## CBSDUF2 (DUF21 domain-containing protein At4g14230) in Arabidopsis thaliana

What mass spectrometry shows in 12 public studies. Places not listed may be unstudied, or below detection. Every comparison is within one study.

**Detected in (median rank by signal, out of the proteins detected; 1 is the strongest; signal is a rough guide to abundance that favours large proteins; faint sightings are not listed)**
• seedling [no. 2500 of 5600 (4 studies, 1700 to 3400)]
• leaf [no. 2400 of 3700 (1 study)]
• root [no. 3500 of 7600 (3 studies, 2700 to 3700)]
• mature pollen [no. 2500 of 3700 (1 study)]
• seed [no. 4800 of 7800 (1 study)]

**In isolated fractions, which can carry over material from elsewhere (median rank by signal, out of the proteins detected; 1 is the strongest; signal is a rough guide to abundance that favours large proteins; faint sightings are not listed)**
• cultured cells, clathrin-coated vesicles [no. 700 of 3400 (1 study)]
• root, plasma membrane [no. 1300 of 4800 (1 study)]

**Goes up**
• seeds of Arabidopsis thaliana accession Cvi-0 vs seeds of Arabidopsis thaliana accession Col-0 | Cvi-0 vs Col-0, imbibed seeds, polysomal fraction | 1.9× (n=3)